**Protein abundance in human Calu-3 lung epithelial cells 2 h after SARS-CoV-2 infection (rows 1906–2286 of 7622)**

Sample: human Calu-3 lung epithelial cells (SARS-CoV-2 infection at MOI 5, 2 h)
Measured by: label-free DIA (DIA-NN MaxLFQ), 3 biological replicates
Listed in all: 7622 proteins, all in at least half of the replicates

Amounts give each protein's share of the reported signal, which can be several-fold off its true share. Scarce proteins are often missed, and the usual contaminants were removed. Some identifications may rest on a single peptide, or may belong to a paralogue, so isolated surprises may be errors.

OSBPL3 [Q9H4L5] | 74 ppm
TPM2 [P07951] | 74 ppm
ALDH1A1 [P00352] | 74 ppm
PAPSS1 [O43252] | 74 ppm
RANBP2 [P49792] | 74 ppm
TIMM50 [Q3ZCQ8] | 74 ppm
RBM17 [Q96I25] | 74 ppm
MRPL22 [Q9NWU5] | 73 ppm
POF1B [Q8WVV4] | 73 ppm
IRF3 [Q14653] | 73 ppm
SAMD9 [Q5K651] | 73 ppm
HAGH [Q16775] | 73 ppm
MT-CO1 [P00395] | 73 ppm
ACOX1 [Q15067] | 73 ppm
NUMA1 [Q14980] | 73 ppm
TKFC [Q3LXA3] | 73 ppm
EVPL [Q92817] | 73 ppm
HMGN5 [P82970] | 73 ppm
NT5DC1 [Q5TFE4] | 73 ppm
METAP2 [P50579] | 73 ppm
ACSM3 [Q53FZ2] | 73 ppm
NUP210 [Q8TEM1] | 73 ppm
NPM3 [O75607] | 73 ppm
TAP2 [X5CMH5] | 73 ppm
PLXNB2 [O15031] | 73 ppm
BCCIP [Q9P287] | 72 ppm
DDR1 [Q08345] | 72 ppm
HSD17B8 [Q92506] | 72 ppm
ZC3H18 [Q86VM9] | 72 ppm
NUDCD2 [Q8WVJ2] | 72 ppm
PPIC [P45877] | 72 ppm
AHR [P35869] | 72 ppm
THBS1 [P07996] | 72 ppm
SMARCC2 [Q8TAQ2] | 72 ppm
LAMA3 [Q16787] | 72 ppm
RBX1 [P62877] | 72 ppm
UBA3 [Q8TBC4] | 72 ppm
UBR4 [Q5T4S7] | 72 ppm
PRPF3 [O43395] | 72 ppm
PTGR1 [Q14914] | 72 ppm
SEPTIN11 [Q9NVA2] | 72 ppm
NTPCR [Q9BSD7] | 72 ppm
MED15 [Q96RN5] | 71 ppm
GRWD1 [Q9BQ67] | 71 ppm
LSM14A [Q8ND56] | 71 ppm
NAPG [Q99747] | 71 ppm
WDR3 [Q9UNX4] | 71 ppm
HRH4 [Q9H3N8] | 71 ppm, seen in 2 of 3
BYSL [Q13895] | 71 ppm
TBL1XR1 [Q9BZK7] | 71 ppm
CSNK2A2 [P19784] | 71 ppm
EXOSC6 [Q5RKV6] | 71 ppm
SMURF1 [Q9HCE7] | 71 ppm
CPT2 [P23786] | 71 ppm
XPO7 [Q9UIA9] | 71 ppm
PPP2CA [P67775] | 71 ppm
APOE [P02649] | 71 ppm
KDM1A [O60341] | 71 ppm
NUDCD3 [Q8IVD9] | 71 ppm
DIABLO [Q9NR28] | 71 ppm
BCKDHA [P12694] | 71 ppm
GALK2 [Q01415] | 71 ppm
EMC6 [Q9BV81] | 71 ppm
ILKAP [Q9H0C8] | 70 ppm
RPIA [P49247] | 70 ppm
NDUFB5 [O43674] | 70 ppm
ZNF638 [Q14966] | 70 ppm
CMTR1 [Q8N1G2] | 70 ppm
MRPS5 [P82675] | 70 ppm
NOC2L [Q9Y3T9] | 70 ppm
SCFD1 [Q8WVM8] | 70 ppm
RPS27L [Q71UM5] | 70 ppm
FNBP1L [Q5T0N5] | 70 ppm
RBM10 [P98175] | 70 ppm
PIN1 [Q13526] | 70 ppm
MRPL18 [Q9H0U6] | 70 ppm
MMAB [Q96EY8] | 70 ppm
EXOC4 [Q96A65] | 70 ppm
MAP1B [P46821] | 70 ppm
COPS3 [Q9UNS2] | 70 ppm
HERC4 [Q5GLZ8] | 70 ppm
ESYT2 [A0FGR8] | 70 ppm
POLR1A [O95602] | 70 ppm
RER1 [O15258] | 70 ppm
NDUFS5 [O43920] | 70 ppm
GOLGB1 [Q14789] | 70 ppm
RBMXL1 [Q96E39] | 70 ppm
MEA1 [Q16626] | 70 ppm
RAP1A [P62834] | 69 ppm
MRPS18B [Q9Y676] | 69 ppm
HEATR3 [Q7Z4Q2] | 69 ppm
PLBD2 [Q8NHP8] | 69 ppm
CLN6 [Q9NWW5] | 69 ppm
CLDN3 [O15551] | 69 ppm
LRBA [P50851] | 69 ppm
JAGN1 [Q8N5M9] | 69 ppm
VPS28 [Q9UK41] | 69 ppm
CDK5RAP3 [Q96JB5] | 69 ppm
SARS2 [Q9NP81] | 69 ppm
PSMD5 [Q16401] | 69 ppm
RHOT2 [Q8IXI1] | 69 ppm
GOLPH3 [Q9H4A6] | 69 ppm
SHPK [Q9UHJ6] | 69 ppm
MRPS27 [Q92552] | 69 ppm
STOM [P27105] | 69 ppm
KCT2 [Q8NC54] | 69 ppm
TRAPPC3 [O43617] | 69 ppm
CERT1 [Q9Y5P4] | 69 ppm
QTRT1 [Q9BXR0] | 69 ppm
HINT2 [Q9BX68] | 69 ppm
STXBP2 [Q15833] | 69 ppm
PCYT1A [P49585] | 69 ppm
UBA6 [A0AVT1] | 69 ppm
DNAJC3 [Q13217] | 68 ppm
GNB2 [P62879] | 68 ppm
ASS1 [P00966] | 68 ppm
SMC2 [O95347] | 68 ppm
TBRG4 [Q969Z0] | 68 ppm
OSGEP [Q9NPF4] | 68 ppm
SLC30A7 [Q8NEW0] | 68 ppm
PPM1B [O75688] | 68 ppm
FAHD2A [Q96GK7] | 68 ppm
PAF1 [Q8N7H5] | 68 ppm
LGALS9 [O00182] | 68 ppm
ATOX1 [O00244] | 68 ppm
OGFR [Q9NZT2] | 68 ppm
SEC23B [Q15437] | 68 ppm
KIFBP [Q96EK5] | 68 ppm
IRF2BP2 [Q7Z5L9] | 68 ppm
SLC25A4 [P12235] | 68 ppm
TIMM44 [O43615] | 68 ppm
NDUFA6 [P56556] | 68 ppm
SUPT4H1 [P63272] | 68 ppm
SCO1 [O75880] | 67 ppm
CFTR [P13569] | 67 ppm
CD2BP2 [O95400] | 67 ppm
PRPF38B [Q5VTL8] | 67 ppm
GAR1 [Q9NY12] | 67 ppm
SOX9 [P48436] | 67 ppm
CTNNB1 [P35222] | 67 ppm
ARL8B [Q9NVJ2] | 67 ppm
TRIP11 [Q15643] | 67 ppm
PEF1 [Q9UBV8] | 67 ppm
PPP1R13L [Q8WUF5] | 67 ppm
GNL3 [Q9BVP2] | 67 ppm
YIPF3 [Q9GZM5] | 67 ppm
M6PR [P20645] | 67 ppm
COA7 [Q96BR5] | 67 ppm
HSD17B11 [Q8NBQ5] | 67 ppm
NLRP2 [Q9NX02] | 67 ppm
FAM98B [Q52LJ0] | 67 ppm
SRP72 [O76094] | 67 ppm
ZFPL1 [O95159] | 67 ppm
LAGE3 [Q14657] | 67 ppm
SCRIB [H0YDF9] | 67 ppm
C11orf98 [E9PRG8] | 67 ppm
TSR1 [Q2NL82] | 67 ppm
NDUFAF3 [Q9BU61] | 66 ppm
CNOT2 [Q9NZN8] | 66 ppm
HS2ST1 [Q7LGA3] | 66 ppm
MRPS28 [Q9Y2Q9] | 66 ppm
TNPO3 [Q9Y5L0] | 66 ppm
MRPS24 [Q96EL2] | 66 ppm
GRN [P28799] | 66 ppm
NDUFB3 [O43676] | 66 ppm
MAN2A1 [Q16706] | 66 ppm
MRPS23 [Q9Y3D9] | 66 ppm
NDUFV3 [P56181] | 66 ppm
MYO3B [Q8WXR4] | 66 ppm
HDGFL2 [Q7Z4V5] | 66 ppm
USP39 [Q53GS9] | 66 ppm
GALK1 [P51570] | 66 ppm
MMUT [P22033] | 66 ppm
CHMP5 [Q9NZZ3] | 66 ppm
LMF2 [Q9BU23] | 66 ppm
NDUFB9 [Q9Y6M9] | 66 ppm
SNX1 [Q13596] | 66 ppm
TENM2 [Q9NT68] | 66 ppm
CPSF1 [Q10570] | 66 ppm
MYO9B [Q13459] | 66 ppm
EMC3 [Q9P0I2] | 66 ppm
IKBIP [Q70UQ0] | 66 ppm
IREB2 [P48200] | 66 ppm
MRPL2 [Q5T653] | 66 ppm
NUP133 [Q8WUM0] | 66 ppm
DPP4 [P27487] | 66 ppm
SDC1 [P18827] | 66 ppm
ARMC6 [Q6NXE6] | 66 ppm
SAFB [Q15424] | 66 ppm
TP53RK [Q96S44] | 65 ppm
LEMD3 [Q9Y2U8] | 65 ppm
GADD45GIP1 [Q8TAE8] | 65 ppm
PRPSAP2 [O60256] | 65 ppm
MRPS26 [Q9BYN8] | 65 ppm
MID1 [O15344] | 65 ppm
RRP9 [O43818] | 65 ppm
PKN2 [Q16513] | 65 ppm
TATDN1 [Q6P1N9] | 65 ppm
PUDP [Q08623] | 65 ppm
MGLL [Q99685] | 65 ppm
LUZP1 [Q86V48] | 65 ppm
ERI3 [O43414] | 65 ppm
MCFD2 [Q8NI22] | 65 ppm
NAA50 [Q9GZZ1] | 65 ppm
TMEM41B [Q5BJD5] | 65 ppm
ARGLU1 [Q9NWB6] | 65 ppm
PIGT [Q969N2] | 64 ppm
MAVS [Q7Z434] | 64 ppm
PHF6 [Q8IWS0] | 64 ppm
NDUFB8 [O95169] | 64 ppm
GCLM [P48507] | 64 ppm
VTA1 [Q9NP79] | 64 ppm
TIAL1 [Q01085] | 64 ppm
MSH6 [P52701] | 64 ppm
ENAH [Q8N8S7] | 64 ppm
LITAF [Q99732] | 64 ppm
RAB11A [P62491] | 64 ppm
RPS6KA3 [P51812] | 64 ppm
TMX2 [Q9Y320] | 64 ppm
NOC3L [Q8WTT2] | 64 ppm
UROD [P06132] | 64 ppm
EHD4 [Q9H223] | 64 ppm
COPS4 [Q9BT78] | 64 ppm
PPIG [Q13427] | 64 ppm
KIF5A [Q12840] | 64 ppm
CLUH [I3L2B0] | 64 ppm
WDR82 [Q6UXN9] | 64 ppm
POGLUT3 [Q7Z4H8] | 64 ppm
GPKOW [Q92917] | 64 ppm
PDE12 [Q6L8Q7] | 64 ppm
RUSF1 [Q96GQ5] | 64 ppm
LSS [P48449] | 64 ppm
LCLAT1 [Q6UWP7] | 64 ppm
UNC45A [Q9H3U1] | 64 ppm
DRG2 [P55039] | 64 ppm
DCPS [Q96C86] | 63 ppm
MRPS15 [P82914] | 63 ppm
RAD21 [O60216] | 63 ppm
REV1 [Q9UBZ9] | 63 ppm
PCYOX1L [Q8NBM8] | 63 ppm
LYAR [Q9NX58] | 63 ppm
FAM107B [Q9H098] | 63 ppm
DHRS7 [Q9Y394] | 63 ppm
HACD2 [Q6Y1H2] | 63 ppm
NUMB [P49757] | 63 ppm
GNG12 [Q9UBI6] | 63 ppm
CNOT3 [O75175] | 63 ppm
PIGK [Q92643] | 63 ppm
HLA-B [P01889] | 63 ppm
CTPS2 [Q9NRF8] | 62 ppm
ACSF2 [Q96CM8] | 62 ppm
AACS [Q86V21] | 62 ppm
SUPT5H [O00267] | 62 ppm
NUDT1 [P36639] | 62 ppm
PPP2R2A [P63151] | 62 ppm
NIBAN1 [Q9BZQ8] | 62 ppm
SYNJ2 [O15056] | 62 ppm
CCDC134 [Q9H6E4] | 62 ppm
IGBP1 [P78318] | 62 ppm
WBP2NL [F8WCF8] | 62 ppm
PTPN23 [Q9H3S7] | 62 ppm
CCAR1 [Q8IX12] | 62 ppm
WASHC4 [Q2M389] | 62 ppm
HS1BP3 [Q53T59] | 62 ppm
JMJD6 [Q6NYC1] | 62 ppm
HSF1 [Q00613] | 62 ppm
RSRC2 [Q7L4I2] | 62 ppm
MTUS1 [Q9ULD2] | 62 ppm
SVIL [O95425] | 62 ppm
CERS2 [Q96G23] | 62 ppm
C6orf132 [Q5T0Z8] | 61 ppm
GMFB [P60983] | 61 ppm
GYS1 [P13807] | 61 ppm
SNRPB2 [P08579] | 61 ppm
NDUFA3 [O95167] | 61 ppm
SREK1 [Q8WXA9] | 61 ppm
ALG3 [Q92685] | 61 ppm
RAPH1 [Q70E73] | 61 ppm
ESF1 [Q9H501] | 61 ppm
CIB1 [Q99828] | 61 ppm
RPF2 [Q9H7B2] | 61 ppm
EIF2B5 [Q13144] | 61 ppm
HGS [O14964] | 61 ppm
APIP [Q96GX9] | 61 ppm
HMGCL [P35914] | 61 ppm
ABAT [P80404] | 61 ppm
GIT2 [Q14161] | 61 ppm
RHOB [P62745] | 61 ppm
B4GALT1 [P15291] | 61 ppm
YAP1 [P46937] | 61 ppm
MPDU1 [O75352] | 61 ppm
MAK16 [Q9BXY0] | 61 ppm
LARP4B [H0Y4V9] | 61 ppm
SYMPK [Q92797] | 61 ppm
GALNT1 [Q10472] | 61 ppm
DST [Q03001] | 61 ppm
PPP4C [P60510] | 61 ppm
PRKCA [P17252] | 61 ppm
CDC123 [O75794] | 61 ppm
NCBP1 [Q09161] | 61 ppm
NELFE [P18615] | 60 ppm
BROX [Q5VW32] | 60 ppm
FN3KRP [Q9HA64] | 60 ppm
TXLNA [P40222] | 60 ppm
AARS2 [Q5JTZ9] | 60 ppm
WBP11 [Q9Y2W2] | 60 ppm
RPA3 [P35244] | 60 ppm
TAP1 [Q03518] | 60 ppm
CLPP [Q16740] | 60 ppm
DCTN1 [Q14203] | 60 ppm
HGH1 [Q9BTY7] | 60 ppm
SEC61G [P60059] | 60 ppm
C1GALT1 [Q9NS00] | 60 ppm
MRPL1 [Q9BYD6] | 60 ppm
FTL [P02792] | 60 ppm
ADPRS [Q9NX46] | 60 ppm
NUP153 [P49790] | 60 ppm
RPRD1A [Q96P16] | 60 ppm
STAT2 [P52630] | 60 ppm
SLC33A1 [O00400] | 60 ppm
ARSA [P15289] | 60 ppm
CUL2 [Q13617] | 60 ppm
ALG5 [Q9Y673] | 60 ppm
NMD3 [Q96D46] | 60 ppm
SLC44A4 [Q53GD3] | 60 ppm
SEPHS2 [Q99611] | 60 ppm
LAMTOR1 [Q6IAA8] | 60 ppm
RELA [Q04206] | 60 ppm
WASL [O00401] | 60 ppm
CPNE3 [O75131] | 60 ppm
SKIC3 [Q6PGP7] | 60 ppm
SRRM1 [Q8IYB3] | 60 ppm
IL1RN [P18510] | 60 ppm
GNE [Q9Y223] | 60 ppm
SRP19 [P09132] | 60 ppm
TMBIM1 [Q969X1] | 60 ppm
COPS6 [Q7L5N1] | 59 ppm
RBMS1 [P29558] | 59 ppm
KDSR [Q06136] | 59 ppm
ENDOD1 [O94919] | 59 ppm
MTX2 [O75431] | 59 ppm
HSD17B7 [P56937] | 59 ppm
CBFB [Q13951] | 59 ppm
ATP5MK [Q96IX5] | 59 ppm
PRRC2A [P48634] | 59 ppm
DNAJB4 [Q9UDY4] | 59 ppm
MICU1 [Q9BPX6] | 59 ppm
IFT27 [Q9BW83] | 59 ppm
TBXAS1 [P24557] | 59 ppm
DCP1A [Q9NPI6] | 59 ppm
ARL3 [P36405] | 59 ppm
AHCYL1 [O43865] | 59 ppm
ALDH5A1 [P51649] | 59 ppm
RRM2 [P31350] | 59 ppm
RABAC1 [Q9UI14] | 59 ppm
YTHDF3 [Q7Z739] | 59 ppm
FTSJ3 [Q8IY81] | 59 ppm
ABI1 [Q8IZP0] | 59 ppm
NUDT3 [O95989] | 58 ppm
COPS2 [P61201] | 58 ppm
CASP3 [P42574] | 58 ppm
ARHGEF2 [Q92974] | 58 ppm
EIF2B1 [Q14232] | 58 ppm
WFS1 [O76024] | 58 ppm
NIFK [Q9BYG3] | 58 ppm
OGT [O15294] | 58 ppm
PDIA5 [Q14554] | 58 ppm
AKR7A2 [O43488] | 58 ppm
CFDP1 [Q9UEE9] | 58 ppm
PFAS [O15067] | 58 ppm
SRPRA [P08240] | 58 ppm
LZIC [Q8WZA0] | 58 ppm
ABCF3 [Q9NUQ8] | 58 ppm
MYO5B [Q9ULV0] | 58 ppm
DDX42 [Q86XP3] | 58 ppm
FBXL18 [Q96ME1] | 58 ppm
GNA11 [P29992] | 58 ppm
MFSD10 [Q14728] | 58 ppm
CCDC124 [Q96CT7] | 58 ppm
AGA [P20933] | 58 ppm
MIA2 [Q96PC5] | 58 ppm